Zea mays A5A5E7 (Protein disulfide-isomerase)

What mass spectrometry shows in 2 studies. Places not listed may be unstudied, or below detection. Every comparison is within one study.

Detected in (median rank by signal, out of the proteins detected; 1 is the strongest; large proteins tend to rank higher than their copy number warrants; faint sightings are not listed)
  embryo — no. 650 of 1700 (1 study)
  callus — no. 620 of 1400 (1 study)
  root — no. 1500 of 5200 (1 study)

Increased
  mature embryo vs immature embryo, in mature zygotic embryos of maize Tuxpeño VS-535 vs immature zygotic embryos of maize Tuxpeño VS-535: 2-fold (n=3)